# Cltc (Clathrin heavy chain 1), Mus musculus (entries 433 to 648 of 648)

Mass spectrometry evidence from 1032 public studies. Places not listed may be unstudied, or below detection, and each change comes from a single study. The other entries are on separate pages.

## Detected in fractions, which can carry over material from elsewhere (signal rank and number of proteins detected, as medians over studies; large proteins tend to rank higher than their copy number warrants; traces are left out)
- C2C12 cells, cytoplasm  rank 59 of 6900 (1 study)
- spleen, integral membranes  rank 34 of 2200 (1 study)
- early differentiated embryonic stem cells, chromatin  rank 47 of 4200 (1 study)
- striatum, synaptic mitochondria  rank 24 of 1000 (1 study)
- 4T1 cells, extracellular vesicles  rank 25 of 1100 (1 study)
- brain, ribosomes  rank 15 of 340 (1 study)
- E0771 LM2 cells, plasma membrane  rank 47 of 3300 (1 study)
- cortical cultures, culture medium (Mus musculus with Human alphaherpesvirus 1)  rank 42 of 2600 (1 study)
- retina, membranes  rank 45 of 2600 (2 studies, 13 to 77)
- hepatic stellate cells, membranes  rank 55 of 3900 (1 study)
- retina outer nuclear layer, outer nuclear layer  rank 51 of 3200 (1 study)
- cortical neurons, axons  rank 31 of 1100 (1 study)
- B16-F1 cells, extracellular vesicles  rank 36 of 1500 (1 study)
- splenic dendritic cells, intracellular compartment  rank 37 of 1500 (1 study)
- splenic dendritic cells, plasma membrane  rank 36 of 1400 (1 study)
- K7M2 cells, extracellular vesicles  rank 26 of 700 (1 study)
- cerebellum, synaptic membranes  rank 54 of 3000 (1 study)
- B16-F10 cells, protein aggregates  rank 37 of 1400 (1 study)
- MC3T3-E1 osteoblasts, extracellular vesicles  rank 26 of 650 (1 study)
- RAW264.7 cells, phagosomes  rank 54 of 2800 (1 study)
- bone marrow-derived macrophages, culture medium  rank 36 of 1200 (1 study)
- striatum, synaptic membranes  rank 56 of 2700 (2 studies, 36 to 75)
- cortical cultures, culture medium  rank 54 of 2500 (1 study)
- mesothelial cells, membranes  rank 87 of 6000 (1 study)
- retina photoreceptor segments, photoreceptor segments  rank 63 of 3000 (1 study)
- astrocytes, culture medium  rank 67 of 3400 (1 study)
- hippocampus, plaque penumbra 2  rank 25 of 440 (1 study)
- RAW264.7 cells, exosomes  rank 34 of 790 (1 study)
- gastrocnemius muscle, soluble fraction  rank 83 of 4300 (1 study)
- T-cell blasts, exosomes  rank 71 of 3100 (1 study)
- 9091 pancreatic cancer cells, culture medium  rank 68 of 2700 (1 study)
- embryonic fibroblasts, cytoplasm  rank 59 of 2000 (1 study)
- hippocampus, P2 membrane fraction  rank 71 of 2900 (1 study)
- bone marrow, cytoplasm  rank 110 of 7300 (1 study)
- liver, post-nuclear supernatant  rank 84 of 3800 (1 study)
- B16-F10 cells, extracellular vesicles  rank 53 of 1400 (2 studies, 22 to 84)
- hepatocytes, culture medium  rank 52 of 1400 (1 study)
- liver, cytoplasm  rank 120 of 6600 (1 study)
- GT1-7 cells, mitochondria  rank 85 of 3400 (1 study)
- 4T1 cells, small extracellular vesicles  rank 88 of 3300 (2 studies, 45 to 130)
- lung, soluble fraction  rank 67 of 1900 (1 study)
- lung, insoluble fraction  rank 69 of 2000 (1 study)
- brain, extracellular vesicles  rank 56 of 1300 (5 studies, 27 to 260)
- cytotoxic T cells, extracellular vesicles  rank 53 of 1100 (2 studies, 31 to 75)
- liver, extracellular vesicles  rank 60 of 1400 (1 study)
- SCLC cells, extracellular vesicles  rank 78 of 2300 (1 study)
- B16-F1R2 cells, extracellular vesicles  rank 64 of 1500 (1 study)
- gonadal white adipocytes, culture medium  rank 140 of 6900 (1 study)
- skeletal muscle, cytosol  rank 64 of 1500 (1 study)
- bone marrow neutrophils, neutrophil extracellular traps  rank 110 of 4600 (1 study)
- embryonic stem cells, acid-extracted histones  rank 45 of 720 (2 studies, 38 to 52)
- small intestinal epithelial cells, cytosol  rank 120 of 4900 (1 study)
- striatum, extracellular vesicles  rank 48 of 790 (1 study)
- hippocampus, synaptic membranes  rank 92 of 2900 (1 study)
- embryonic fibroblasts, chromatin gradient fraction 5  rank 41 of 570 (1 study)
- lung, nuclear extract  rank 150 of 7400 (1 study)
- pancreatic cancer cells, culture medium  rank 94 of 2800 (1 study)
- hippocampus, soluble fraction  rank 69 of 1500 (1 study)
- blood plasma, extracellular vesicles  rank 47 of 670 (1 study)
- bone marrow neutrophils, neutrophil extracellular traps (Mus musculus with SFTS virus)  rank 120 of 4200 (1 study)
- bone marrow-derived macrophages, phagosomes  rank 88 of 2100 (1 study)
- hippocampus, plaque penumbra 1  rank 37 of 360 (1 study)
- mast cells, secretome  rank 36 of 340 (1 study)
- AML12 cells, extracellular vesicles  rank 31 of 240 (1 study)
- brain microvessels, microvascular fragments  rank 200 of 9100 (1 study)
- GT1-7 cells, light organelle pellet  rank 120 of 3500 (1 study)
- heart left ventricle, soluble fraction  rank 130 of 3800 (1 study)
- Tm1 cells, culture medium  rank 66 of 940 (1 study)
- iKras PDAC cells, OOPS organic phase  rank 120 of 2600 (1 study)
- neocortex, polysomes  rank 100 of 2000 (1 study)
- T cells, extracellular vesicles  rank 58 of 620 (1 study)
- prefrontal cortex, synaptic membranes  rank 130 of 3100 (1 study)
- leptotene/zygotene spermatocytes, chromatin  rank 98 of 1700 (1 study)
- hepatic stellate cells, cytosol  rank 140 of 3100 (1 study)
- brain and spinal cord, myelin  rank 160 of 4400 (1 study)
- cultured cancer cell lines, extracellular vesicles  rank 96 of 1400 (1 study)
- bone marrow c-Kit+ cells, culture medium  rank 85 of 1000 (1 study)
- cancer-associated fibroblasts, culture medium  rank 160 of 3400 (1 study)
- embryonic tissues, ribosomes  rank 64 of 570 (1 study)
- embryonic stem cells, mitotic chromosomes  rank 150 of 3100 (1 study)
- embryonic stem cells, nuclear extract  rank 150 of 3200 (2 studies, 36 to 270)
- brain endothelial cells, culture medium  rank 120 of 2000 (1 study)
- kidney, nuclear extract  rank 230 of 7200 (1 study)
- Melan-a cells, culture medium  rank 82 of 850 (1 study)
- 8661 pancreatic cancer cells, culture medium  rank 150 of 2600 (1 study)
- tail tendon, high salt/SDS extract  rank 99 of 1100 (1 study)
- intestine, integral membranes  rank 130 of 1900 (1 study)
- bone marrow, membranes  rank 280 of 8500 (1 study)
- pluripotent stem cells, chromatin  rank 230 of 5600 (1 study)
- reprogrammed hepatocytes, culture medium  rank 130 of 1700 (1 study)
- liver, nuclear extract  rank 270 of 6500 (1 study)
- pancreas, extracellular matrix-enriched fraction  rank 120 of 1200 (1 study)
- brain, nucleus  rank 180 of 3100 (1 study)
- embryonic stem cells, nucleus  rank 250 of 5400 (2 studies, 39 to 450)
- brain, myelin  rank 130 of 1300 (2 studies, 82 to 170)
- hippocampus, autophagic vesicles  rank 150 of 1800 (1 study)
- Melan-A cells, extracellular vesicles  rank 100 of 830 (1 study)
- RAW264.7 cells, extracellular vesicles  rank 110 of 930 (1 study)
- lung, extracellular vesicles  rank 190 of 2600 (1 study)
- neocortex, 80S ribosomes  rank 180 of 2200 (1 study)
- 4T1 cells, big extracellular vesicles  rank 95 of 620 (1 study)
- mouse embryonic fibroblasts, extracellular vesicles  rank 75 of 380 (1 study)
- 3T3-J2 fibroblasts, culture medium  rank 130 of 1100 (1 study)
- C2C12 cells, extracellular vesicles  rank 90 of 540 (1 study)
- frontal cortex, synaptosomes  rank 210 of 3000 (1 study)
- 67NR cells, extracellular vesicles  rank 88 of 510 (1 study)
- pancreatic ductal adenocarcinoma cells, integrin adhesion complexes  rank 80 of 420 (1 study)
- brain, RNA-bound proteins (XRNAX)  rank 100 of 670 (1 study)
- mesothelial cells, cytosol  rank 260 of 4200 (1 study)
- bronchoalveolar lavage fluid, extracellular vesicles  rank 61 of 220 (1 study)
- hippocampus, senile plaques  rank 65 of 250 (1 study)
- MC38 cells, culture medium  rank 170 of 1800 (1 study)
- pancreatic cancer cells, cell surface  rank 100 of 590 (1 study)
- tail tendon, soluble fraction  rank 230 of 2600 (1 study)
- heart, decellularized extracellular matrix  rank 230 of 2600 (1 study)
- skeletal muscle, integral membranes  rank 150 of 1100 (1 study)
- spleen macrophages, culture medium  rank 78 of 280 (1 study)
- lens, membranes  rank 88 of 330 (1 study)
- adipocytes, extracellular vesicles  rank 210 of 1800 (1 study)
- primary neurons, culture medium  rank 110 of 470 (1 study)
- embryonic fibroblasts, chromatin gradient fraction 4  rank 220 of 1900 (1 study)
- stem cells, chromatin  rank 350 of 4300 (1 study)
- RAW264.7 cells, culture medium  rank 140 of 680 (1 study)
- dermal fibroblasts, culture medium  rank 180 of 1200 (2 studies, 82 to 290)
- heart, membranes  rank 340 of 3800 (2 studies, 150 to 520)
- Engelbreth-Holm-Swarm sarcoma, extracellular matrix  rank 230 of 1600 (1 study)
- fibroblasts, culture medium  rank 250 of 1900 (2 studies, 190 to 310)
- kidney tubular epithelial cells, mitochondria  rank 220 of 1400 (1 study)
- skeletal muscle, insoluble fraction  rank 270 of 1800 (1 study)
- sciatic nerve, myelin  rank 200 of 1000 (1 study)
- liver, extracellular matrix  rank 350 of 2800 (1 study)
- C2C12 myotubes, culture medium  rank 240 of 1200 (1 study)
- skeletal muscle, myofibrillar fraction  rank 230 of 1100 (1 study)
- primary hepatocytes, insoluble fraction  rank 340 of 2200 (1 study)
- embryonic fibroblasts, culture medium  rank 350 of 2300 (2 studies, 260 to 430)
- Neuro-2a cells, soluble fraction  rank 260 of 1300 (1 study)
- primary hepatocytes, culture medium  rank 420 of 2900 (1 study)
- pachytene/diplotene/diakinesis spermatocytes, chromatin  rank 360 of 2000 (1 study)
- heart, integral membranes  rank 270 of 1100 (1 study)
- liver, membranes  rank 490 of 3500 (1 study)
- iKras PDAC cells, RNA-bound proteins (OOPS interface)  rank 420 of 2200 (1 study)
- skeletal muscle, soluble fraction  rank 490 of 3100 (1 study)
- embryonic stem cells, chromatin  rank 570 of 3900 (4 studies, 97 to 1400)
- induced regulatory T cells, cell surface  rank 450 of 2400 (1 study)
- liver, mitochondria  rank 440 of 2200 (3 studies, 390 to 670)
- liver, nucleus  rank 530 of 2800 (1 study)
- heart, mitochondria  rank 560 of 2500 (2 studies, 390 to 720)
- brown adipocytes, mitochondria  rank 660 of 3200 (1 study)
- dental epithelium, nucleus  rank 570 of 2000 (1 study)

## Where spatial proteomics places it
- cytosol  RAW264.7 cells
- plasma membrane (UniProt gives cytoplasmic vesicle membrane and membrane)  cortical neurons

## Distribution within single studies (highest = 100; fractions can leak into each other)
- left atrium 100, right atrium 92, right ventricle 52, left ventricle 27
- brain 100, kidney 44, liver 34
- tendon 100, muscle-tendon junction 24, skeletal muscle 12
- brain 100, kidney 45, liver 36
- brain 100, lung 36, spleen 29, stomach 29, down to skeletal muscle 6
- dorsal spinal cord 100, dorsal root ganglion 45, sciatic nerve 45, paw skin 29
- fractions of 4T1 cells: small extracellular vesicles 100, 2800 g pellet 93, large extracellular vesicles 87, blebbisomes 81, down to motile vesicles 22

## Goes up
- TLR9 ligand added vs none, in wild-type B cells stimulated with anti-IgM and anti-CD40 — splenic CD23+ B cells from mice, purified and stimulated in vitro — 1.5x (n=4)
- mTOR inhibitor (5 days) vs normal E4.5 — single pre-implantation mouse embryos — 1.8x (n=4)
- 4 weeks vs 1 week of age — brain of C57BL/6J mice — 2.1x (n=9)
- 8 weeks high-fat diet vs 8 weeks regular chow — epididymal visceral white adipose tissue of mice — 1.5x (n=5)
- heterozygous Chchd10 mutant knock-in vs wild type — heart tissue of mice — 1.5x (n=4)
- cardiac-specific Cox10 knockout vs wild type — heart of young mice — 1.3x (n=5)
- desmin knock-out vs wild type — left ventricular cardiac tissue of six-month-old mice — 1.6x (n=5)
- day 4 neutrophils vs day 0 progenitors, control cells — neutrophils differentiated from mouse Hoxb8 cells for 4 days vs mouse Hoxb8 cell-derived progenitors, before differentiation — 2.3x (n=3)
- MYC-driven hepatocellular carcinoma (MYC on) vs normal liver (MYC off) — liver of LAP-tTA/tetO-MYC mice — 2.1x (n=9)
- IgE, IL-4 and IL-33 vs untreated — cultured primary mouse mast cells — 1.6x (n=4)
- postnatal day 5 vs day 2 — oocytes isolated from mouse ovaries — 2x (n=6)
- 24 h 2D culture of primary hepatocytes vs whole liver — primary hepatocytes isolated from liver of adult male C57BL/6NTac mice and 2D-cultured vs liver of adult male C57BL/6NTac mice — 2.3x (n=8)
- Pkp2 conditional knockout vs control — right ventricle of mice — 1.4x (n=5)

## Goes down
- low-quality vs standard-quality feeder layer, medium at 16 h — conditioned medium of lethally irradiated mouse 3T3-J2 fibroblast feeder cells — 1.7x (n=3)
- trametinib plus nintedanib (7 days) vs untreated — secreted proteins in concentrated culture supernatant of mouse 9091 pancreatic cancer cells — 1.7x (n=3)
- anti-IgM + anti-CD40 (40 h) vs naive — B cells purified from lymph nodes of adult C57BL/6 mice — 1.5x (n=3)
- blastocyst vs full-grown oocyte — blastocysts from C57BL/6J female x PWK/PhJ male mice, cultured in vitro from 8-cell embryos vs full-grown oocytes of C57BL/6J female mice — 1.8x (n=2)
- 12 weeks high-fat diet vs chow diet, in wild type — brown adipose tissue of mice — 1.3x (n=4)
- neonatal vs normal-hearing adult — cochleae of male BALB/c mice vs cochleae of adult male BALB/c mice — 2.2x (n=3)
- DSS colitis day 38 vs healthy — decellularized extracellular matrix of colon from mice — 2.3x (n=5)
- LPS (6 h) vs untreated, in MARCKS knockout cells — immortalized mouse macrophages with CRISPR MARCKS knockout — 1.7x (n=3)
- LPS (24 h) vs untreated, in MARCKS knockout cells — immortalized mouse macrophages with CRISPR MARCKS knockout — 1.7x (n=3)
- IMT vs vehicle, both on a chow diet — ultrapure mitochondria isolated from liver of adult male C57BL/6N mice on a chow diet — 2x (n=3)
- IMT vs vehicle, both on a high-fat diet — ultrapure mitochondria isolated from liver of adult male C57BL/6N mice on a high-fat diet — 1.8x (n=3)
- day 21 vs day 7 of osteogenic differentiation — matrix vesicles isolated from extracellular matrix of MC3T3-E1 mouse osteoblast cultures — 3.9x (n=3)
- 4F mini-oocytes (day 21) vs in vivo fully grown oocytes — oocyte-like cells (mini-oocytes) induced in culture from mouse embryonic stem cells vs fully grown oocytes collected from ovaries of mice — 2.4x (n=3)
- 8F mini-oocytes (day 21) vs in vivo fully grown oocytes — oocyte-like cells (mini-oocytes) induced in culture from mouse embryonic stem cells vs fully grown oocytes collected from ovaries of mice — 2.1x (n=3)

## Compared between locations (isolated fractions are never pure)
- big EVs vs small EVs — Mus musculus 4T1 cells — 1.9x lower (n=3)
- MoVes vs small EVs — extracellular vesicles from mouse 4T1 breast cancer cells — 4x lower (n=3)
- MoVes vs large EVs — extracellular vesicles from mouse 4T1 breast cancer cells — 4.6x lower (n=3)
- MDVs vs parental mitochondria, PINK1 wild-type — Mus musculus brain — 13x lower (n=3)
- MDVs vs parental mitochondria, PINK1 knockout — Mus musculus brain — 13x lower (n=3)
- pericentric heterochromatin vs whole nuclei, brain — Mus musculus brain — 96x lower (n=3)
- isolated brain endothelial cells vs full brain tissue — Mus musculus — 2.9x lower (n=4)
- GFP-positive interneurons vs GFP-negative cells, both from sham mice — Mus musculus — 2.1x lower (n=6)
- GFP-positive interneurons vs GFP-negative cells, both sham — Mus musculus — 3x lower (n=6)
- dorsal spinal cord vs dorsal root ganglia — Mus musculus — 2.2x higher (n=6)
- kidney vs brain — Mus musculus — 2.3x lower (n=2)
- left atrium vs left ventricle — heart tissue of mice — 3.5x higher (n=3)
- liver vs brain — Mus musculus — 2.9x lower (n=2)
- liver vs brain — Mus musculus — 2.8x lower (n=2)
- lung vs liver — Mus musculus membranes — 2.2x higher (n=3)
- right atrium vs right ventricle — heart tissue of mice — 1.7x higher (n=3)
- exosomes vs parental cell lysate — Mus musculus T-cell blasts — 1.7x lower (n=3)
- TIS vs parental cell lysate — Mus musculus T-cell blasts — 2.4x lower (n=3)
- exosomes vs parental cell lysate — Mus musculus T-cell blasts — 3.1x higher (n=3)
- tendon vs central muscle — soleus muscle of mice, dissected into parts — 8x higher (n=4)
- tendon vs muscle-tendon junction — soleus muscle of mice, dissected into parts — 3.8x higher (n=4)

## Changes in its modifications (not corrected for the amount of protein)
- K453 ubiquitination (K-ε-GG remnant) (Q68FD5): high-fat diet vs low-fat diet — liver of mice — 7.1x lower (n=5)
- T394 phosphorylation (Q68FD5): quizartinib (24 h) vs untreated — mouse Ba/F3 cells expressing FLT3-ITD with the insertion in the juxtamembrane domain — 2.2x higher (n=4)
- T394 phosphorylation (Q68FD5): long-acting glucagon analogue vs vehicle, chow diet — liver of mice — 1.7x lower (n=4)
- T394 phosphorylation (Q68FD5): 450 mOsm/l medium vs 350 mOsm/l control, both at 37 °C — quiescent primary lung fibroblasts from mice, grown to confluence in culture — 1.3x lower (n=2)
- Y1096 phosphotyrosine (Q68FD5): Fgfr2 lacking exon 18 vs full-length Fgfr2 — mouse NMuMG mammary epithelial cells stably expressing the indicated construct — 1.6x higher (n=3)
- Y430 phosphorylation (Q68FD5): TNF vs untreated, both insulin-stimulated — mouse 3T3-L1 adipocytes differentiated in culture — 2.1x lower (n=4)
- Y430 phosphorylation (Q68FD5): dexamethasone vs untreated, both unstimulated — mouse 3T3-L1 adipocytes differentiated in culture — 6.2x lower (n=4)
- Y430 phosphorylation (Q68FD5): TNF vs untreated, both unstimulated — mouse 3T3-L1 adipocytes differentiated in culture — 4.6x lower (n=4)
- Y899 phosphotyrosine (Q68FD5): Fgfr2 lacking exon 18 vs full-length Fgfr2 — mouse NMuMG mammary epithelial cells stably expressing the indicated construct — 3.4x higher (n=3)